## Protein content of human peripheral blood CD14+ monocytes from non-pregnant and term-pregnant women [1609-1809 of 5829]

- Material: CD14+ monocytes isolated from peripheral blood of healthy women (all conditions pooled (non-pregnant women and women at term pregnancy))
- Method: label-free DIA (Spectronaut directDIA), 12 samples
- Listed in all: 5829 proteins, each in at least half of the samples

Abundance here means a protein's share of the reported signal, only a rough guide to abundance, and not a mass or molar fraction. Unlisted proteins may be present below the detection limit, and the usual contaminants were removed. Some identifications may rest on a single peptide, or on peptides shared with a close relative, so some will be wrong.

| rank | symbol | protein | amount (ppm) | found in |
| --- | --- | --- | --- | --- |
| 1609 | SPCS1 | Microsomal signal peptidase 12 kDa subunit | 43 | 12/12 |
| 1610 | RPL17 | Large ribosomal subunit protein uL22 | 43 | 12/12 |
| 1611 | EHBP1L1 | EH domain-binding protein 1-like protein 1 | 43 | 12/12 |
| 1612 | CTNNBL1 | Beta-catenin-like protein 1 | 42 | 12/12 |
| 1613 | VPS25 | Vacuolar protein-sorting-associated protein 25 | 42 | 12/12 |
| 1614 | PIGT | GPI-anchor transamidase component PIGT | 42 | 12/12 |
| 1615 | PFDN6 | Prefoldin subunit 6 | 42 | 12/12 |
| 1616 | SSR4 | Translocon-associated protein subunit delta | 42 | 12/12 |
| 1617 | ITGA4 | Integrin alpha-4 | 42 | 12/12 |
| 1618 | ERAP2 | Endoplasmic reticulum aminopeptidase 2 | 42 | 10/12 |
| 1619 | ACBD3 | Golgi resident protein GCP60 | 42 | 12/12 |
| 1620 | AGTRAP | Type-1 angiotensin II receptor-associated protein | 42 | 12/12 |
| 1621 | SKIC8 | Superkiller complex protein 8 | 42 | 12/12 |
| 1622 | CHKB | Choline/ethanolamine kinase | 42 | 12/12 |
| 1623 | TRAPPC3 | Trafficking protein particle complex subunit 3 | 42 | 12/12 |
| 1624 | ABHD10 | Palmitoyl-protein thioesterase ABHD10, mitochondrial | 42 | 12/12 |
| 1625 | CHP1 | Calcineurin B homologous protein 1 | 42 | 12/12 |
| 1626 | PTPN23 | Tyrosine-protein phosphatase non-receptor type 23 | 42 | 12/12 |
| 1627 | RMDN1 | Regulator of microtubule dynamics protein 1 | 42 | 12/12 |
| 1628 | EIF3G | Eukaryotic translation initiation factor 3 subunit G | 42 | 12/12 |
| 1629 | ALDH6A1 | Methylmalonate-semialdehyde/malonate-semialdehyde dehydrogenase [acylating], mitochondrial | 42 | 12/12 |
| 1630 | SUMO1 | Small ubiquitin-related modifier 1 | 42 | 12/12 |
| 1631 | IPO9 | Importin-9 | 42 | 12/12 |
| 1632 | RTRAF | RNA transcription, translation and transport factor protein | 42 | 12/12 |
| 1633 | RNASEH2A | Ribonuclease H2 subunit A | 42 | 12/12 |
| 1634 | RPS6 | Small ribosomal subunit protein eS6 | 42 | 12/12 |
| 1635 | ADRM1 | Proteasomal ubiquitin receptor ADRM1 | 42 | 12/12 |
| 1636 | SIPA1 | Signal-induced proliferation-associated protein 1 | 41 | 12/12 |
| 1637 | CTBS | Di-N-acetylchitobiase | 41 | 12/12 |
| 1638 | BPI | Bactericidal permeability-increasing protein | 41 | 12/12 |
| 1639 | PLOD3 | Multifunctional procollagen lysine hydroxylase and glycosyltransferase LH3 | 41 | 12/12 |
| 1640 | TRIP12 | E3 ubiquitin-protein ligase TRIP12 | 41 | 12/12 |
| 1641 | GCLC | Glutamate--cysteine ligase catalytic subunit | 41 | 12/12 |
| 1642 | SRP68 | Signal recognition particle subunit SRP68 | 41 | 12/12 |
| 1643 | PPID | Peptidyl-prolyl cis-trans isomerase D | 41 | 12/12 |
| 1644 | HERC4 | Probable E3 ubiquitin-protein ligase HERC4 | 41 | 12/12 |
| 1645 | GMFB | Glia maturation factor beta | 41 | 12/12 |
| 1646 | KDM1A | Lysine-specific histone demethylase 1A | 41 | 12/12 |
| 1647 | HSD17B12 | Very-long-chain 3-oxoacyl-CoA reductase | 41 | 12/12 |
| 1648 | DARS2 | Aspartate--tRNA ligase, mitochondrial | 41 | 12/12 |
| 1649 | PPP2R2A | Serine/threonine-protein phosphatase 2A 55 kDa regulatory subunit B alpha isoform | 41 | 12/12 |
| 1650 | PARP4 | Protein mono-ADP-ribosyltransferase PARP4 | 41 | 12/12 |
| 1651 | PPP5C | Serine/threonine-protein phosphatase 5 | 41 | 12/12 |
| 1652 | VPS18 | Vacuolar protein sorting-associated protein 18 homolog | 41 | 12/12 |
| 1653 | OAS3 | 2'-5'-oligoadenylate synthase 3 | 41 | 12/12 |
| 1654 | GALNT2 | Polypeptide N-acetylgalactosaminyltransferase 2 | 41 | 12/12 |
| 1655 | KRT19 | Keratin, type I cytoskeletal 19 | 41 | 12/12 |
| 1656 | FARSA | Phenylalanine--tRNA ligase alpha subunit | 41 | 12/12 |
| 1657 | CLIP1 | CAP-Gly domain-containing linker protein 1 | 41 | 12/12 |
| 1658 | RAB3GAP2 | Rab3 GTPase-activating protein non-catalytic subunit | 40 | 12/12 |
| 1659 | PPM1F | Protein phosphatase 1F | 40 | 12/12 |
| 1660 | MAN2A1 | Alpha-mannosidase 2 | 40 | 12/12 |
| 1661 | ANO6 | Anoctamin-6 | 40 | 12/12 |
| 1662 | IVD | Isovaleryl-CoA dehydrogenase, mitochondrial | 40 | 12/12 |
| 1663 | TBC1D2 | TBC1 domain family member 2A | 40 | 12/12 |
| 1664 | CLTB | Clathrin light chain B | 40 | 12/12 |
| 1665 | ACTN3 | Alpha-actinin-3 | 40 | 12/12 |
| 1666 | LRPAP1 | Alpha-2-macroglobulin receptor-associated protein | 40 | 12/12 |
| 1667 | CISD2 | CDGSH iron-sulfur domain-containing protein 2 | 40 | 12/12 |
| 1668 | NDUFB4 | NADH dehydrogenase [ubiquinone] 1 beta subcomplex subunit 4 | 40 | 12/12 |
| 1669 | MAP4K4 | Mitogen-activated protein kinase kinase kinase kinase 4 | 40 | 12/12 |
| 1670 | ATP2B4 | Plasma membrane calcium-transporting ATPase 4 | 40 | 12/12 |
| 1671 | CPSF1 | Cleavage and polyadenylation specificity factor subunit 1 | 40 | 12/12 |
| 1672 | NCLN | BOS complex subunit NCLN | 40 | 12/12 |
| 1673 | PDHB | Pyruvate dehydrogenase E1 component subunit beta, mitochondrial | 40 | 12/12 |
| 1674 | ANTXR2 | Anthrax toxin receptor 2 | 40 | 12/12 |
| 1675 | PSMF1 | Proteasome inhibitor PI31 subunit | 40 | 12/12 |
| 1676 | NDUFS4 | NADH dehydrogenase [ubiquinone] iron-sulfur protein 4, mitochondrial | 40 | 12/12 |
| 1677 | KPNA4 | Importin subunit alpha-3 | 39 | 12/12 |
| 1678 | COPS6 | COP9 signalosome complex subunit 6 | 39 | 12/12 |
| 1679 | NDUFA6 | NADH dehydrogenase [ubiquinone] 1 alpha subcomplex subunit 6 | 39 | 12/12 |
| 1680 | PPP1CB | Serine/threonine-protein phosphatase PP1-beta catalytic subunit | 39 | 12/12 |
| 1681 | RPS28 | Small ribosomal subunit protein eS28 | 39 | 12/12 |
| 1682 | SGSH | N-sulphoglucosamine sulphohydrolase | 39 | 12/12 |
| 1683 | GMDS | GDP-mannose 4,6 dehydratase | 39 | 12/12 |
| 1684 | FSCN1 | Fascin | 39 | 12/12 |
| 1685 | GPS1 | COP9 signalosome complex subunit 1 | 39 | 12/12 |
| 1686 | PLAA | Phospholipase A-2-activating protein | 39 | 12/12 |
| 1687 | TECR | Very-long-chain enoyl-CoA reductase | 39 | 12/12 |
| 1688 | PPIH | Peptidyl-prolyl cis-trans isomerase H | 39 | 12/12 |
| 1689 | COPG2 | Coatomer subunit gamma-2 | 39 | 12/12 |
| 1690 | MBOAT7 | Membrane-bound acylglycerophosphatidylinositol O-acyltransferase MBOAT7 | 39 | 12/12 |
| 1691 | PBRM1 | Protein polybromo-1 | 39 | 12/12 |
| 1692 | ARID1A | AT-rich interactive domain-containing protein 1A | 39 | 12/12 |
| 1693 | PLEKHO2 | Pleckstrin homology domain-containing family O member 2 | 39 | 12/12 |
| 1694 | CD300LF | CMRF35-like molecule 1 | 39 | 12/12 |
| 1695 | GALK1 | Galactokinase | 39 | 12/12 |
| 1696 | UFD1 | Ubiquitin recognition factor in ER-associated degradation protein 1 | 39 | 12/12 |
| 1697 | GP1BB | Platelet glycoprotein Ib beta chain | 39 | 12/12 |
| 1698 | GNB4 | Guanine nucleotide-binding protein subunit beta-4 | 39 | 12/12 |
| 1699 | KBTBD11 | Kelch repeat and BTB domain-containing protein 11 | 39 | 12/12 |
| 1700 | MRPL12 | Large ribosomal subunit protein bL12m | 39 | 12/12 |
| 1701 | GNA13 | Guanine nucleotide-binding protein subunit alpha-13 | 39 | 12/12 |
| 1702 | UFL1 | E3 UFM1-protein ligase 1 | 39 | 12/12 |
| 1703 | H1-0 | Histone H1.0 | 39 | 12/12 |
| 1704 | FAM98B | Protein FAM98B | 39 | 12/12 |
| 1705 | FNTA | Protein farnesyltransferase/geranylgeranyltransferase type-1 subunit alpha | 38 | 12/12 |
| 1706 | EDC4 | Enhancer of mRNA-decapping protein 4 | 38 | 12/12 |
| 1707 | DDX18 | ATP-dependent RNA helicase DDX18 | 38 | 12/12 |
| 1708 | ENOPH1 | Enolase-phosphatase E1 | 38 | 12/12 |
| 1709 | HLA-DMB | HLA class II histocompatibility antigen, DM beta chain | 38 | 12/12 |
| 1710 | M6PR | Cation-dependent mannose-6-phosphate receptor | 38 | 12/12 |
| 1711 | FYB1 | FYN-binding protein 1 | 38 | 12/12 |
| 1712 | PFDN1 | Prefoldin subunit 1 | 38 | 12/12 |
| 1713 | SYMPK | Symplekin | 38 | 12/12 |
| 1714 | CHCHD3 | MICOS complex subunit MIC19 | 38 | 12/12 |
| 1715 | ELOB | Elongin-B | 38 | 12/12 |
| 1716 | ADD1 | Alpha-adducin | 38 | 12/12 |
| 1717 | GIMAP1 | GTPase IMAP family member 1 | 38 | 12/12 |
| 1718 | NME1 | Nucleoside diphosphate kinase A | 38 | 12/12 |
| 1719 | GYS1 | Glycogen [starch] synthase, muscle | 38 | 12/12 |
| 1720 | MMP9 | Matrix metalloproteinase-9 | 37 | 12/12 |
| 1721 | SLC2A3 | Solute carrier family 2, facilitated glucose transporter member 3 | 37 | 12/12 |
| 1722 | EPB41L3 | Band 4.1-like protein 3 | 37 | 12/12 |
| 1723 | CD53 | Leukocyte surface antigen CD53 | 37 | 12/12 |
| 1724 | DCTN3 | Dynactin subunit 3 | 37 | 12/12 |
| 1725 | CPNE2 | Copine-2 | 37 | 12/12 |
| 1726 | ATP6AP1 | V-type proton ATPase subunit S1 | 37 | 12/12 |
| 1727 | MYL1/MYL3 | Myosin light chain 1/3, skeletal muscle isoform | 37 | 12/12 |
| 1728 | SARNP | SAP domain-containing ribonucleoprotein | 37 | 12/12 |
| 1729 | RPS15 | Small ribosomal subunit protein uS19 | 37 | 12/12 |
| 1730 | IDH3A | Isocitrate dehydrogenase [NAD] subunit alpha, mitochondrial | 37 | 12/12 |
| 1731 | NPTN | Neuroplastin | 37 | 12/12 |
| 1732 | CDK5RAP3 | CDK5 regulatory subunit-associated protein 3 | 37 | 12/12 |
| 1733 | PLCB3 | 1-phosphatidylinositol 4,5-bisphosphate phosphodiesterase beta-3 | 37 | 12/12 |
| 1734 | THOP1 | Thimet oligopeptidase | 37 | 12/12 |
| 1735 | NCAPD2 | Condensin complex subunit 1 | 37 | 12/12 |
| 1736 | AGFG1 | Arf-GAP domain and FG repeat-containing protein 1 | 37 | 12/12 |
| 1737 | SNTB1 | Beta-1-syntrophin | 37 | 12/12 |
| 1738 | LRRC47 | Leucine-rich repeat-containing protein 47 | 37 | 12/12 |
| 1739 | SMARCD2 | SWI/SNF-related matrix-associated actin-dependent regulator of chromatin subfamily D member 2 | 37 | 12/12 |
| 1740 | GMPPB | Mannose-1-phosphate guanylyltransferase catalytic subunit beta | 37 | 12/12 |
| 1741 | PPP6R3 | Serine/threonine-protein phosphatase 6 regulatory subunit 3 | 37 | 12/12 |
| 1742 | TBCD | Tubulin-specific chaperone D | 37 | 12/12 |
| 1743 | RENBP | N-acylglucosamine 2-epimerase | 37 | 12/12 |
| 1744 | RPL10 | Large ribosomal subunit protein uL16 | 37 | 12/12 |
| 1745 | RASSF2 | Ras association domain-containing protein 2 | 37 | 12/12 |
| 1746 | CTPS1 | CTP synthase 1 | 37 | 12/12 |
| 1747 | PGP | Glycerol-3-phosphate phosphatase | 37 | 12/12 |
| 1748 | RAB18 | Ras-related protein Rab-18 | 37 | 12/12 |
| 1749 | NDUFB11 | NADH dehydrogenase [ubiquinone] 1 beta subcomplex subunit 11, mitochondrial | 36 | 12/12 |
| 1750 | GSDMD | Gasdermin-D | 36 | 12/12 |
| 1751 | FAM107B | Protein FAM107B | 36 | 12/12 |
| 1752 | FLOT1 | Flotillin-1 | 36 | 12/12 |
| 1753 | SPI1 | Transcription factor PU.1 | 36 | 12/12 |
| 1754 | CSNK2B | Casein kinase II subunit beta | 36 | 12/12 |
| 1755 | CBFB | Core-binding factor subunit beta | 36 | 12/12 |
| 1756 | NDUFA10 | NADH dehydrogenase [ubiquinone] 1 alpha subcomplex subunit 10, mitochondrial | 36 | 12/12 |
| 1757 | GRPEL1 | GrpE protein homolog 1, mitochondrial | 36 | 12/12 |
| 1758 | DRAP1 | Dr1-associated corepressor | 36 | 12/12 |
| 1759 | AGO1 | Protein argonaute-1 | 36 | 12/12 |
| 1760 | PPIAL4G | Peptidyl-prolyl cis-trans isomerase A-like 4G | 36 | 12/12 |
| 1761 | RBM4 | RNA-binding protein 4 | 36 | 12/12 |
| 1762 | TMEM30A | Cell cycle control protein 50A | 36 | 12/12 |
| 1763 | WDFY4 | WD repeat- and FYVE domain-containing protein 4 | 36 | 12/12 |
| 1764 | UROD | Uroporphyrinogen decarboxylase | 36 | 12/12 |
| 1765 | PIP4K2A | Phosphatidylinositol 5-phosphate 4-kinase type-2 alpha | 36 | 12/12 |
| 1766 | CRLF3 | Cytokine receptor-like factor 3 | 36 | 12/12 |
| 1767 | TNPO3 | Transportin-3 | 36 | 12/12 |
| 1768 | RBP7 | Retinoid-binding protein 7 | 35 | 12/12 |
| 1769 | ETFDH | Electron transfer flavoprotein-ubiquinone oxidoreductase, mitochondrial | 35 | 12/12 |
| 1770 | METAP2 | Methionine aminopeptidase 2 | 35 | 12/12 |
| 1771 | NOP58 | Nucleolar protein 58 | 35 | 12/12 |
| 1772 | GOLGA3 | Golgin subfamily A member 3 | 35 | 12/12 |
| 1773 | PITRM1 | Presequence protease, mitochondrial | 35 | 12/12 |
| 1774 | RABEP1 | Rab GTPase-binding effector protein 1 | 35 | 12/12 |
| 1775 | CWF19L1 | CWF19-like protein 1 | 35 | 12/12 |
| 1776 | RAB13 | Ras-related protein Rab-13 | 35 | 12/12 |
| 1777 | PITHD1 | PITH domain-containing protein 1 | 35 | 12/12 |
| 1778 | UBE2V2 | Ubiquitin-conjugating enzyme E2 variant 2 | 35 | 12/12 |
| 1779 | NUP62 | Nuclear pore glycoprotein p62 | 35 | 12/12 |
| 1780 | MFSD10 | Major facilitator superfamily domain-containing protein 10 | 35 | 12/12 |
| 1781 | FIS1 | Mitochondrial fission 1 protein | 35 | 12/12 |
| 1782 | UBE2L6 | Ubiquitin/ISG15-conjugating enzyme E2 L6 | 35 | 12/12 |
| 1783 | GIT2 | ARF GTPase-activating protein GIT2 | 35 | 12/12 |
| 1784 | CASP8 | Caspase-8 | 35 | 12/12 |
| 1785 | RHOB | Rho-related GTP-binding protein RhoB | 35 | 12/12 |
| 1786 | TMX3 | Protein disulfide-isomerase TMX3 | 35 | 12/12 |
| 1787 | NPEPL1 | Probable aminopeptidase NPEPL1 | 35 | 12/12 |
| 1788 | CDC5L | Cell division cycle 5-like protein | 35 | 12/12 |
| 1789 | APOBEC3A | DNA dC->dU-editing enzyme APOBEC-3A | 35 | 12/12 |
| 1790 | MGAT1 | Alpha-1,3-mannosyl-glycoprotein 2-beta-N-acetylglucosaminyltransferase | 35 | 12/12 |
| 1791 | ZMPSTE24 | CAAX prenyl protease 1 homolog | 35 | 12/12 |
| 1792 | YKT6 | Synaptobrevin homolog YKT6 | 35 | 12/12 |
| 1793 | CDK11B | Cyclin-dependent kinase 11B | 35 | 12/12 |
| 1794 | OSBP | Oxysterol-binding protein 1 | 35 | 12/12 |
| 1795 | PPP2R5A | Serine/threonine-protein phosphatase 2A 56 kDa regulatory subunit alpha isoform | 35 | 12/12 |
| 1796 | MBNL1 | Muscleblind-like protein 1 | 35 | 12/12 |
| 1797 | SAMD9 | Sterile alpha motif domain-containing protein 9 | 35 | 12/12 |
| 1798 | TSPAN14 | Tetraspanin-14 | 35 | 12/12 |
| 1799 | DAD1 | Dolichyl-diphosphooligosaccharide--protein glycosyltransferase subunit DAD1 | 35 | 12/12 |
| 1800 | ARHGAP9 | Rho GTPase-activating protein 9 | 35 | 12/12 |
| 1801 | ARPC5L | Actin-related protein 2/3 complex subunit 5-like protein | 35 | 12/12 |
| 1802 | MEMO1 | Protein MEMO1 | 35 | 12/12 |
| 1803 | PLAUR | Urokinase plasminogen activator surface receptor | 35 | 12/12 |
| 1804 | MCM2 | DNA replication licensing factor MCM2 | 35 | 12/12 |
| 1805 | CLEC12A | C-type lectin domain family 12 member A | 35 | 12/12 |
| 1806 | PSMD10 | 26S proteasome non-ATPase regulatory subunit 10 | 35 | 12/12 |
| 1807 | LRCH4 | Leucine-rich repeat and calponin homology domain-containing protein 4 | 35 | 12/12 |
| 1808 | ARHGAP30 | Rho GTPase-activating protein 30 | 34 | 12/12 |
| 1809 | RABGGTA | Geranylgeranyl transferase type-2 subunit alpha | 34 | 12/12 |